# Danio rerio E3 ubiquitin-protein ligase SMURF2 (smurf2)

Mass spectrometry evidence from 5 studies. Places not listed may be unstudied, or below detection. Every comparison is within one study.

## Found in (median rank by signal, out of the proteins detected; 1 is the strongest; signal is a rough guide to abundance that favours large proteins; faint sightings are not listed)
• larval trunk	rank 980 of 5700 (1 study)
• retina	rank 570 of 1300 (1 study)
• embryo	rank 2400 of 7700 (1 study)
• atrium	rank 2700 of 5300 (1 study)
• ventricle	rank 2900 of 5000 (1 study)
• PAC2 cells	rank 3500 of 6400 (1 study)

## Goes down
• zebrafish PAC2 embryonic cell line cultured cells | day 28 (late stationary phase) vs day 4 (early exponential phase) | 1.7x (n=3)
• zebrafish PAC2 embryonic cell line cultured cells | day 18 (early stationary phase) vs day 7 (mid-exponential phase) | 1.9x (n=3)